== Tpp1 (Tripeptidyl-peptidase 1) in Rattus norvegicus ==

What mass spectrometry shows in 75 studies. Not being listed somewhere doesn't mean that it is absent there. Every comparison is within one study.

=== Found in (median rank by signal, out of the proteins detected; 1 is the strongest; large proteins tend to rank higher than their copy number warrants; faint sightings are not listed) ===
- Sertoli cells | #150 of 4400 (1 study)
- bone marrow mesenchymal stromal cells | #270 of 7300 (1 study)
- NR8383 cells | #210 of 3700 (2 studies, 200 to 230)
- NR8383 macrophages | #170 of 1300 (1 study)
- hypothalamus | #49 of 77 (1 study)
- amygdala | #51 of 76 (1 study)
- atrial cardiomyocytes | #400 of 4400 (1 study)
- urine | #280 of 1900 (1 study)
- cerebrospinal fluid | #170 of 480 (1 study)
- spleen | #410 of 2600 (1 study)
- PC12 cells | #520 of 3700 (2 studies, 390 to 660)
- INS-1E cells | #960 of 10000 (1 study)
- cultured neuronal cells | #800 of 6300 (1 study)
- kidney tubules | #800 of 5900 (1 study)
- thymus | #890 of 3800 (1 study)
- cochlea | #650 of 2000 (1 study)
- ovary | #760 of 2400 (1 study)
- spermatocytes | #1000 of 4300 (1 study)
- oligodendrocyte precursor cells | #910 of 3400 (1 study)
- glomerulus | #1300 of 6200 (1 study)
- submandibular gland | #1100 of 4700 (1 study)
- cerebellar white matter | #1200 of 4900 (1 study)
- kidney | #1100 of 4000 (6 studies, 630 to 5000)
- liver | #1000 of 3300 (10 studies, middle half 810 to 1600)
- heart | #1100 of 4200 (9 studies, middle half 1100 to 1400)
- testis | #1000 of 3000 (4 studies, 530 to 1900)
- cerebellum molecular layer | #1400 of 5100 (1 study)
- cardiomyocytes | #1200 of 3500 (4 studies, 700 to 3400)
- muscle | #760 of 1400 (1 study)
- lung | #1500 of 5100 (3 studies, 890 to 1700)
- prostate | #1300 of 3900 (1 study)
- spinal cord | #1500 of 4900 (3 studies, 1400 to 1600)
- frontal cortex | #1700 of 5800 (2 studies, 620 to 2700)
- primary hepatocytes | #1000 of 2200 (1 study)
- spermatids | #1500 of 4200 (1 study)
- heart left ventricle | #1400 of 3400 (3 studies, 1300 to 2000)
- right ventricle | #1800 of 5300 (1 study)
- left atrium | #1900 of 5600 (1 study)
- cardiomyocyte-neuron co-culture | #1300 of 2500 (1 study)
- right atrium | #2100 of 5700 (1 study)
- neurointermediate lobe of pituitary | #2500 of 7400 (2 studies)
- left ventricle | #2100 of 5400 (1 study)
- astrocytes | #1800 of 3700 (1 study)
- hippocampus | #2000 of 4800 (5 studies, 1300 to 4000)
- skeletal muscle | #1500 of 2600 (2 studies, 1000 to 2000)
- INS-1 cells | #2200 of 5000 (1 study)
- R28 cells | #2000 of 4200 (1 study)
- cardiac fibroblasts | #1700 of 2800 (1 study)
- heart ventricle | #1500 of 2100 (1 study)
- brain | #1800 of 3100 (4 studies, 1500 to 4500)
- INS-1 832/13 cells | #2100 of 3200 (1 study)
- medial amygdala | #2600 of 4500 (1 study)
- RCS cells | #2300 of 3400 (1 study)
- neocortex | #2300 of 3300 (1 study)

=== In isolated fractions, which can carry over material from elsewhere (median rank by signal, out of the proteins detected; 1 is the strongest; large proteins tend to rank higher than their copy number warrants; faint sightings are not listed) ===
- cultured neuronal cells, culture medium | #210 of 2900 (1 study)
- INS-1E cells, membranes | #430 of 9300 (1 study)
- PC12 cells, culture medium | #440 of 1900 (1 study)
- INS-1E cells, nucleus | #1800 of 9300 (1 study)

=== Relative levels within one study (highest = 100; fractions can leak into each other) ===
- spleen 100, kidney 62, liver 54, lung 35, down to brain 18
- kidney 100, lung 69, testis 51, skeletal muscle 43
- fractions of INS-1E cells: membranes 100, whole 40, nucleus 21, cytoplasm 5

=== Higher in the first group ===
- hypoxia-ischemia with placebo vs sham surgery — right brain hemisphere of postnatal day 7 Wistar rat pups — 2.7x (n=12)
- 3 days of differentiation vs undifferentiated myoblasts — membrane-enriched fraction of rat L6 myoblast cell line differentiated into myotubes — 1.9x (n=3)
- 7-day myotubes vs undifferentiated myoblasts — membrane-enriched fraction of rat L6 myoblast cell line differentiated into myotubes — 2.4x (n=3)
- Torin1 vs untreated, wild type — rat RCS chondrosarcoma cells — 1.6x (n=4)
- Torin1 vs untreated, Fam134a/b/c triple knockout — rat RCS chondrosarcoma cells — 2x (n=4)

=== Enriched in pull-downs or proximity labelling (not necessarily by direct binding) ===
- UV crosslinking vs no UV, after pacSph labelling — streptavidin pull-downs of pacSph-labelled sphingolipid-protein complexes from Sgpl1-knockout rat Ins1E cells — 50x (n=4, technical repeats)

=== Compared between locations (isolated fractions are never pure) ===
- C6 glioma cells vs astrocytes — Rattus norvegicus — quantified only in C6 glioma (n=11)
- cardiac fibroblasts vs cardiomyocytes — Rattus norvegicus — 1.5x lower (n=3)
- cytoplasm vs total lysate — Rattus norvegicus INS-1E cells — 10x lower (n=3)
- membrane fraction vs total lysate — Rattus norvegicus INS-1E cells — 2x higher (n=3)
- nucleus vs total lysate — Rattus norvegicus INS-1E cells — 2x lower (n=3)
- tubules vs glomeruli, after ex vivo perifusion — Rattus norvegicus — 2.4x higher (n=3)
- liver vs brain — Rattus norvegicus — 2.8x higher (n=8, technical repeats)
- lung vs kidney — Rattus norvegicus — 1.5x lower (n=4)
- leg muscle vs kidney — Rattus norvegicus — 2.1x lower (n=4)
- testis vs liver, both fresh frozen — Rattus norvegicus — 1.9x higher (n=4)
- testis vs kidney — Rattus norvegicus — 1.9x lower (n=4)